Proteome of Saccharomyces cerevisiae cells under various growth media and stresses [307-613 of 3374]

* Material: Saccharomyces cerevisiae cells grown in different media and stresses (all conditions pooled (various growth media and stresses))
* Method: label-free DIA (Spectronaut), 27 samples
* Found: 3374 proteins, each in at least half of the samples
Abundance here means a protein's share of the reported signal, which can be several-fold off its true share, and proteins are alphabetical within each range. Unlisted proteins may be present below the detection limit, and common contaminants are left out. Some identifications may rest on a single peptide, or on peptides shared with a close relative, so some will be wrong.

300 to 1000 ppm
* AAT2 Aspartate aminotransferase, cytoplasmic
* ADE12 Adenylosuccinate synthetase
* ADE17 Bifunctional purine biosynthesis protein ADE17
* ADE57 Bifunctional purine biosynthetic protein ADE5,7
* ADH3 Alcohol dehydrogenase 3, mitochondrial
* APT1 Adenine phosphoribosyltransferase 1
* ARB1 ABC transporter ATP-binding protein ARB1
* ARF2 ADP-ribosylation factor 2
* ARO2 Chorismate synthase ARO2
* ARP3 Actin-related protein 3
* ATG3 Autophagy-related protein 3
* BAT2 Branched-chain-amino-acid aminotransferase, cytosolic
* BMH2 Protein BMH2
* CCT3 T-complex protein 1 subunit gamma
* CCT7 T-complex protein 1 subunit eta
* CDC3 Cell division control protein 3
* CDC33 Eukaryotic translation initiation factor 4E
* CHC1 Clathrin heavy chain
* CPA2 Carbamoyl phosphate synthase arginine-specific large chain
* CPR6 Peptidyl-prolyl cis-trans isomerase CPR6
* DPM1 Dolichol-phosphate mannosyltransferase
* DYS1 Deoxyhypusine synthase
* FCY1 Cytosine deaminase
* FPR2 Peptidyl-prolyl cis-trans isomerase FPR2
* FRD1 Fumarate reductase 1
* FRS2 Phenylalanine--tRNA ligase alpha subunit
* FUN12 Eukaryotic translation initiation factor 5B
* GLK1 Glucokinase-1
* GLN1 Glutamine synthetase
* GLY1 Low specificity L-threonine aldolase
* GUK1 Guanylate kinase
* GVP36 Protein GVP36
* HCH1 Hsp90 co-chaperone HCH1
* HRI1 Protein HRI1
* IDH2 Isocitrate dehydrogenase [NAD] subunit 2, mitochondrial
* IDP1 Isocitrate dehydrogenase [NADP], mitochondrial
* IGO2 mRNA stability protein IGO2
* ILS1 Isoleucine--tRNA ligase, cytoplasmic
* ILV3 Dihydroxy-acid dehydratase, mitochondrial
* IMD3 Inosine-5'-monophosphate dehydrogenase 3
* IMD4 Inosine-5'-monophosphate dehydrogenase 4
* KEL2 Kelch repeat-containing protein 2
* KIN4 Serine/threonine-protein kinase KIN4
* LAT1 Dihydrolipoyllysine-residue acetyltransferase component of pyruvate dehydrogenase complex, mitochondrial
* LEU4 2-isopropylmalate synthase
* LIA1 Deoxyhypusine hydroxylase
* LPD1 Dihydrolipoyl dehydrogenase, mitochondrial
* LYS9 Saccharopine dehydrogenase [NADP(+), L-glutamate-forming]
* MLC1 Myosin light chain 1
* MPT5 Suppressor protein MPT5
* MSC6 Meiotic sister-chromatid recombination protein 6, mitochondrial
* NEW1 [NU+] prion formation protein 1
* NIP1 Eukaryotic translation initiation factor 3 subunit C
* NOP56 Nucleolar protein 56
* NOP58 Nucleolar protein 58
* PAA1 Polyamine N-acetyltransferase 1
* PDB1 Pyruvate dehydrogenase E1 component subunit beta, mitochondrial
* PDI1 Protein disulfide-isomerase
* PDR5 Pleiotropic ABC efflux transporter of multiple drugs
* PEP4 Saccharopepsin
* PFY1 Profilin
* PMI40 Mannose-6-phosphate isomerase
* PNC1 Nicotinamidase
* PNS1 Protein PNS1
* PRO3 Pyrroline-5-carboxylate reductase
* PRX1 Peroxiredoxin PRX1, mitochondrial
* PST2 Protoplast secreted protein 2
* PYC2 Pyruvate carboxylase 2
* RIM1 Single-stranded DNA-binding protein RIM1, mitochondrial
* RLI1 Translation initiation factor RLI1
* RNR4 Ribonucleoside-diphosphate reductase small chain 2
* RPL36A Large ribosomal subunit protein eL36A
* RPN2 26S proteasome regulatory subunit RPN2
* SAC6 Fimbrin
* SBA1 Co-chaperone protein SBA1
* SEC14 SEC14 cytosolic factor
* SEC23 Protein transport protein SEC23
* SFL1 Flocculation suppression protein
* SGT2 Small glutamine-rich tetratricopeptide repeat-containing protein 2
* SIP18 Protein SIP18
* SIS1 Protein SIS1
* SMT3 Ubiquitin-like protein SMT3
* SNF12 Transcription regulatory protein SNF12
* SNU13 13 kDa ribonucleoprotein-associated protein
* SPN1 Transcription factor SPN1
* SRO9 RNA-binding protein SRO9
* SSS1 Protein transport protein SSS1
* TAF10 SAGA complex/transcription factor TFIID complex subunit TAF10
* TFA2 Transcription initiation factor IIE subunit beta
* THR1 Homoserine kinase
* TIF3 Eukaryotic translation initiation factor 4B
* TIF34 Eukaryotic translation initiation factor 3 subunit I
* TIF5 Eukaryotic translation initiation factor 5
* TIF6 Eukaryotic translation initiation factor 6
* TPS1 Alpha,alpha-trehalose-phosphate synthase [UDP-forming] 56 kDa subunit
* TUB1 Tubulin alpha-1 chain
* TUB2 Tubulin beta chain
* UBC4 Ubiquitin-conjugating enzyme E2 4
* UGP1 UTP--glucose-1-phosphate uridylyltransferase
* VAS1 Valine--tRNA ligase, mitochondrial
* VMA10 V-type proton ATPase subunit G
* VMA5 V-type proton ATPase subunit C
* VPS1 Vacuolar protein sorting-associated protein 1
* WRS1 Tryptophan--tRNA ligase, cytoplasmic
* WTM1 Transcriptional modulator WTM1
* WWM1 WW domain-containing protein WWM1
* YCP4 Flavoprotein-like protein YCP4
* YDL124W NADPH-dependent alpha-keto amide reductase
* YDR341C Arginine--tRNA ligase, cytoplasmic
* YHB1 Flavohemoprotein
* YMR315W Uncharacterized protein YMR315W
* YNK1 Nucleoside diphosphate kinase
* YOP1 Protein YOP1

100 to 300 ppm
* ADE1 Phosphoribosylaminoimidazole-succinocarboxamide synthase
* ADE16 Bifunctional purine biosynthesis protein ADE16
* ALD5 Aldehyde dehydrogenase 5, mitochondrial
* APE2 Aminopeptidase 2, mitochondrial
* ARC15 Actin-related protein 2/3 complex subunit 5
* ARC35 Actin-related protein 2/3 complex subunit 2
* ARO3 Phospho-2-dehydro-3-deoxyheptonate aldolase, phenylalanine-inhibited
* ATX1 Copper chaperone ATX1
* BFR1 Nuclear segregation protein BFR1
* BOL1 BolA-like protein 1
* BUL1 Ubiquitin ligase-binding protein BUL1
* CAR1 Arginase
* CAT8 Regulatory protein CAT8
* CBF5 H/ACA ribonucleoprotein complex subunit CBF5
* CCT2 T-complex protein 1 subunit beta
* CCT6 T-complex protein 1 subunit zeta
* CCT8 T-complex protein 1 subunit theta
* CIS3 Cell wall mannoprotein CIS3
* CIT1 Citrate synthase, mitochondrial
* CKA2 Casein kinase II subunit alpha'
* CLU1 Clustered mitochondria protein 1
* CMD1 Calmodulin
* COP1 Coatomer subunit alpha
* COR1 Cytochrome b-c1 complex subunit 1, mitochondrial
* CPR5 Peptidyl-prolyl cis-trans isomerase D
* CPS1 Carboxypeptidase S
* CWP1 Cell wall protein CWP1
* CYT1 Cytochrome c1, heme protein, mitochondrial
* DAD3 DASH complex subunit DAD3
* DAK1 Dihydroxyacetone kinase 1
* DBP2 ATP-dependent RNA helicase DBP2
* DEF1 RNA polymerase II degradation factor 1
* DFM1 DER1-like family member protein 1
* DHH1 ATP-dependent RNA helicase DHH1
* DLD3 D-2-hydroxyglutarate--pyruvate transhydrogenase DLD3
* DUG1 Cys-Gly metallodipeptidase DUG1
* EDE1 EH domain-containing and endocytosis protein 1
* EHT1 Medium-chain fatty acid ethyl ester synthase/esterase 2
* ELO3 Fatty acid elongase 3
* EMC3 ER membrane protein complex subunit 3
* ERG2 C-8 sterol isomerase ERG2
* ERG24 Delta(14)-sterol reductase ERG24
* ERG4 Delta(24(24(1)))-sterol reductase ERG4
* ERG6 Sterol 24-C-methyltransferase ERG6
* FKS1 1,3-beta-glucan synthase component FKS1
* FPR3 Peptidyl-prolyl cis-trans isomerase
* FUM1 Fumarate hydratase, mitochondrial
* GAR1 H/ACA ribonucleoprotein complex subunit GAR1
* GAS5 1,3-beta-glucanosyltransferase GAS5
* GCN1 eIF-2-alpha kinase activator GCN1
* GCV3 Glycine cleavage system H protein, mitochondrial
* GFA1 Glutamine--fructose-6-phosphate aminotransferase [isomerizing]
* GLC7 Serine/threonine-protein phosphatase PP1-2
* GLN4 Glutamine--tRNA ligase
* GPX2 Glutathione peroxidase-like peroxiredoxin 2
* GRE3 NADPH-dependent aldose reductase GRE3
* HCR1 Eukaryotic translation initiation factor 3 subunit J
* HFA1 Acetyl-CoA carboxylase, mitochondrial
* HIS1 ATP phosphoribosyltransferase
* HIS4 Histidine biosynthesis trifunctional protein
* HIS7 Imidazole glycerol phosphate synthase hisHF
* HMO1 High mobility group protein 1
* HPT1 Hypoxanthine-guanine phosphoribosyltransferase
* HRD3 ERAD-associated E3 ubiquitin-protein ligase component HRD3
* HTS1 Histidine--tRNA ligase, mitochondrial
* HXK1 Hexokinase-1
* IDI1 Isopentenyl-diphosphate delta-isomerase
* IDP3 Isocitrate dehydrogenase [NADP]
* ILV2 Acetolactate synthase catalytic subunit, mitochondrial
* ILV6 Acetolactate synthase small subunit, mitochondrial
* IWR1 RNA polymerase II nuclear localization protein IWR1
* KES1 Oxysterol-binding protein homolog 4
* KTR3 Probable mannosyltransferase KTR3
* LYS12 Homoisocitrate dehydrogenase, mitochondrial
* LYS2 L-2-aminoadipate reductase
* MAP1 Methionine aminopeptidase 1
* MCM5 Minichromosome maintenance protein 5
* MDH1 Malate dehydrogenase, mitochondrial
* MES1 Methionine--tRNA ligase, cytoplasmic
* MGE1 GrpE protein homolog, mitochondrial
* MPS3 Spindle pole body assembly component MPS3
* MRP8 Uncharacterized protein MRP8
* MSD1 Aspartate--tRNA ligase, mitochondrial
* MVD1 Diphosphomevalonate decarboxylase
* NCP1 NADPH--cytochrome P450 reductase
* NHP2 H/ACA ribonucleoprotein complex subunit NHP2
* NHP6A Non-histone chromosomal protein 6A
* NOG1 Nucleolar GTP-binding protein 1
* NPT1 Nicotinate phosphoribosyltransferase
* NPY1 NAD-capped RNA hydrolase NPY1
* NST1 Stress response protein NST1
* NUP1 Nucleoporin NUP1
* PAN1 Actin cytoskeleton-regulatory complex protein PAN1
* PBI2 Protease B inhibitor 2
* PDR16 Phosphatidylinositol transfer protein PDR16
* PGM2 Phosphoglucomutase 2
* PHO12 Acid phosphatase PHO12
* PHO3 Constitutive acid phosphatase
* PHO86 Inorganic phosphate transporter PHO86
* PMT2 Dolichyl-phosphate-mannose--protein mannosyltransferase 2
* POL2 DNA polymerase epsilon catalytic subunit A
* PRE10 Probable proteasome subunit alpha type-7
* PRE6 Proteasome subunit alpha type-4
* PRE7 Proteasome subunit beta type-6
* PRE9 Proteasome subunit alpha type-3
* PRI1 DNA primase small subunit
* PRO2 Gamma-glutamyl phosphate reductase
* PRS3 Ribose-phosphate pyrophosphokinase 3
* PRT1 Eukaryotic translation initiation factor 3 subunit B
* PUB1 Nuclear and cytoplasmic polyadenylated RNA-binding protein PUB1
* PYP1 Polyol phosphate phosphatase PYP1
* RAD23 UV excision repair protein RAD23
* RDL1 Thiosulfate:glutathione sulfurtransferase
* RET2 Coatomer subunit delta
* REX3 RNA exonuclease 3
* RGD3 Rho-GTPase-activating protein RGD3
* RIB3 3,4-dihydroxy-2-butanone 4-phosphate synthase
* RNA1 Ran GTPase-activating protein 1
* RNA14 mRNA 3'-end-processing protein RNA14
* RNR2 Ribonucleoside-diphosphate reductase small chain 1
* RPG1 Eukaryotic translation initiation factor 3 subunit A
* RPN1 26S proteasome regulatory subunit RPN1
* RPN5 26S proteasome regulatory subunit RPN5
* RPN7 26S proteasome regulatory subunit RPN7
* RPN8 26S proteasome regulatory subunit RPN8
* RPT1 26S proteasome regulatory subunit 7 homolog
* RPT2 26S proteasome regulatory subunit 4 homolog
* RPT4 26S proteasome subunit RPT4
* RPT5 26S proteasome regulatory subunit 6A
* RTC3 Restriction of telomere capping protein 3
* RVS161 Reduced viability upon starvation protein 161
* SAM2 S-adenosylmethionine synthase 2
* SCS2 Vesicle-associated membrane protein-associated protein SCS2
* SCW4 Probable family 17 glucosidase SCW4
* SEC13 Protein transport protein SEC13
* SEC27 Coatomer subunit beta'
* SEC31 Protein transport protein SEC31
* SEC4 Ras-related protein SEC4
* SEC61 Protein transport protein SEC61
* SEC7 ADP-ribosylation factor guanine nucleotide-exchange factor SEC7
* SER1 Phosphoserine aminotransferase
* SFA1 S-(hydroxymethyl)glutathione dehydrogenase
* SHB17 Sedoheptulose 1,7-bisphosphatase
* SHR3 Secretory component protein SHR3
* SPF1 Endoplasmic reticulum transmembrane helix translocase
* SPS100 Sporulation-specific wall maturation protein
* SPT16 FACT complex subunit SPT16
* SRV2 Adenylyl cyclase-associated protein
* SSA3 Heat shock protein SSA3
* SSA4 Heat shock protein SSA4
* SSK22 Serine/threonine-protein kinase SSK22
* STE12 Protein STE12
* SUI2 Eukaryotic translation initiation factor 2 subunit alpha
* SUI3 Eukaryotic translation initiation factor 2 subunit beta
* SUP35 Eukaryotic peptide chain release factor GTP-binding subunit
* SUP45 Eukaryotic peptide chain release factor subunit 1
* TAO3 Cell morphogenesis protein PAG1
* TAP42 Type 2A phosphatase-associated protein 42
* TCB2 Tricalbin-2
* TCB3 Tricalbin-3
* TCD1 tRNA threonylcarbamoyladenosine dehydratase 1
* TIF35 Eukaryotic translation initiation factor 3 subunit G
* TIF4631 Eukaryotic initiation factor 4F subunit p150
* TIM44 Mitochondrial import inner membrane translocase subunit TIM44
* TOM40 Mitochondrial import receptor subunit TOM40
* TOM7 Mitochondrial import receptor subunit TOM7
* TRP2 Anthranilate synthase component 1
* TRP5 Tryptophan synthase
* TUF1 Elongation factor Tu, mitochondrial
* TY1A-OL Transposon Ty1-OL Gag polyprotein
* UIP4 ULP1-interacting protein 4
* URA4 Dihydroorotase
* VMA13 V-type proton ATPase subunit H
* VMA6 V-type proton ATPase subunit d
* VMA8 V-type proton ATPase subunit D
* VPH1 V-type proton ATPase subunit a, vacuolar isoform
* VTC1 Vacuolar transporter chaperone complex subunit 1
* VTC2 Vacuolar transporter chaperone complex subunit 2
* VTC3 Vacuolar transporter chaperone 3 complex subunit 3
* VTC4 Vacuolar transporter chaperone complex subunit 4
* YBP1 YAP1-binding protein 1
* YBR085C-A Uncharacterized protein YBR085C-A
* YDJ1 Mitochondrial protein import protein MAS5
* YGL082W Uncharacterized protein YGL082W
* YKL063C Uncharacterized protein YKL063C
* YKT6 Synaptobrevin homolog YKT6
* YLR179C Uncharacterized protein YLR179C
* YMR226C NADP-dependent 3-hydroxy acid dehydrogenase
* YNL247W Cysteine--tRNA ligase
* YPL067C Uncharacterized protein YPL067C
* YPR1 Aldehyde reductase YPR1
* YPT1 GTP-binding protein YPT1
* YPT31 GTP-binding protein YPT31/YPT8
* YPT7 Ypt/Rab-type GTPase YPT7